== Large ribosomal subunit protein uL3c (RPL3A) in Arabidopsis thaliana ==

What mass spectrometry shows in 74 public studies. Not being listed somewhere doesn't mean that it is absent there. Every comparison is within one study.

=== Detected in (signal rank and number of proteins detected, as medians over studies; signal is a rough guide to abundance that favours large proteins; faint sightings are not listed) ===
  shoot; no. 220 of 4400 (5 studies, 170 to 1500)
  seedling; no. 240 of 3900 (20 studies, middle half 170 to 340)
  whole plant; no. 270 of 4600 (5 studies, 140 to 390)
  rosette; no. 240 of 3100 (4 studies, 200 to 360)
  leaf; no. 200 of 2100 (17 studies, middle half 170 to 270)
  seedling (Arabidopsis thaliana with Actinacidiphila bryophytorum); no. 220 of 2400 (1 study)
  seedling (Arabidopsis thaliana with Actinacidiphila cocklensis); no. 260 of 2400 (1 study)
  embryo; no. 560 of 1900 (1 study)
  leaf epidermis (Arabidopsis thaliana with Fusarium graminearum); no. 890 of 3600 (1 study)
  leaf epidermis; no. 1000 of 3700 (1 study)
  mature pollen; no. 1200 of 3700 (1 study)
  seed; no. 2400 of 7800 (1 study)
  dry seed; no. 1800 of 2800 (1 study)
  cell suspension culture; no. 2900 of 4800 (1 study)
  root; no. 3000 of 4800 (3 studies, 2100 to 3900)

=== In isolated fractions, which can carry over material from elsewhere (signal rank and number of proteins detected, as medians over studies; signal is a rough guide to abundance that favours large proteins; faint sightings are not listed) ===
  seed, monosomes; no. 190 of 6300 (1 study)
  leaf, membranes; no. 150 of 2000 (2 studies, 140 to 160)
  leaf, cell wall; no. 160 of 2300 (1 study)
  leaf nuclei, nuclear extract; no. 140 of 1600 (1 study)
  cultured cells, clathrin-coated vesicles; no. 220 of 3400 (1 study)
  chloroplasts; no. 240 of 3700 (1 study)
  leaf, soluble fraction; no. 190 of 2000 (2 studies, 150 to 220)
  thylakoid, stroma lamellae; no. 89 of 410 (1 study)
  leaf, thylakoid membranes; no. 150 of 1100 (3 studies, 120 to 180)
  shoot, thylakoids; no. 250 of 2600 (1 study)
  cotyledon, soluble fraction; no. 230 of 1800 (1 study)
  leaf, chloroplasts; no. 280 of 1400 (1 study)
  leaf, ammonium sulfate fraction; no. 310 of 1300 (1 study)
  root, plasma membrane; no. 1300 of 4800 (1 study)
  seed, polysomes; no. 1400 of 5300 (1 study)

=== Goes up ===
  combined high light and chilling stress (72 h) vs control conditions, in Col-0 [rosette leaves of Arabidopsis thaliana Col-0 plants]: 2.4x (n=3)
  48 h vs 26 h after imbibition [seeds of Arabidopsis thaliana Col-0]: 17x (n=3)
  72 h vs 48 h after imbibition [seeds of Arabidopsis thaliana Col-0]: 5x (n=3)
  imbibed (48 h) vs freshly harvested seeds, polysomal fraction [seeds of Arabidopsis thaliana accession Col-0]: 3.3x (n=3)
  clpc1 mutant vs wild type [seedlings of Arabidopsis thaliana Col-0]: 1.8x (n=3)
  24 h white light vs 0 h (etiolated) [whole seedlings of Arabidopsis thaliana Col-0 grown 3 days in the dark]: 3.5x (n=3)
  48 h white light vs 0 h (etiolated) [whole seedlings of Arabidopsis thaliana Col-0 grown 3 days in the dark]: 5.8x (n=3)
  72 h white light vs 0 h (etiolated) [whole seedlings of Arabidopsis thaliana Col-0 grown 3 days in the dark]: 5.5x (n=3)
  96 h white light vs 0 h (etiolated) [whole seedlings of Arabidopsis thaliana Col-0 grown 3 days in the dark]: 4.9x (n=3)
  48 h phosphate resupply vs continued phosphate starvation [shoots of Arabidopsis thaliana seedlings]: 5.2x (n=4)
  light-grown vs dark-grown [Arabidopsis thaliana cell suspension cultures]: 3.1x (n=4)

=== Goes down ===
  iron deficiency vs control [rosette leaves of hydroponically grown Arabidopsis thaliana Col-0 plants]: 1.6x (n=4)
  simultaneous copper and iron deficiency vs control [rosette leaves of hydroponically grown Arabidopsis thaliana Col-0 plants]: 1.9x (n=4)
  pNHP2 line vs wild type [leaves of 28-day-old Arabidopsis thaliana plants]: 1.6x (n=3)
  Cvi-0 vs Col-0, imbibed seeds, monosomal fraction [seeds of Arabidopsis thaliana accession Cvi-0 vs seeds of Arabidopsis thaliana accession Col-0]: 5.6x (n=3)
  heterozygous uS10c deletion vs wild type [3-day-old Arabidopsis thaliana seedlings]: 1.5x (n=3)
  bpg2 mutant with heterozygous uS10c deletion vs wild type [3-day-old Arabidopsis thaliana seedlings]: 2.7x (n=3)
  150 mM NaCl for 2 days vs untreated, in Col-0 [seedlings of Arabidopsis thaliana Col-0]: 4.7x (n=3)
  150 mM NaCl for 2 days vs untreated, in bes1-D [seedlings of Arabidopsis thaliana bes1-D mutant]: 3.2x (n=3)
  lincomycin vs untreated, in Col-0 [6-day-old Arabidopsis thaliana Col-0 seedlings]: 33x (n=3)
  lincomycin vs untreated, in gun1-102 mutant [6-day-old Arabidopsis thaliana gun1-102 mutant seedlings]: 32x (n=3)
  var1-1 mutant vs wild type, under cold stress at 12 °C [whole Arabidopsis thaliana plants]: 2.4x (n=3)
  nitrogen starvation vs control with nitrogen [Arabidopsis thaliana Col-0 plants]: 2.7x (n=4)
  nitrogen starvation vs control with nitrogen, in atg5 knockout [Arabidopsis thaliana plants]: 4.2x (n=4)
  nitrogen starvation vs control with nitrogen, in atg7 knockout [Arabidopsis thaliana plants]: 5.4x (n=4)
  nitrogen starvation vs control with nitrogen, in atg8 nine-gene mutant [Arabidopsis thaliana plants]: 3.5x (n=4)

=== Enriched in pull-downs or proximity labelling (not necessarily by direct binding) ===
  YFP-RH3 pull-down vs untransformed control, Pst DC3000 hrcC- inoculated [anti-GFP pull-downs from leaves of adult Arabidopsis thaliana plants inoculated with Pseudomonas syringae pv. tomato DC3000 hrcC-]: 3.2x (n=3)
  ERC1-TurboID pull-down vs TurboID alone [streptavidin pull-downs of biotinylated proteins from Arabidopsis thaliana seedlings expressing TurboID]: 2.5x (n=3)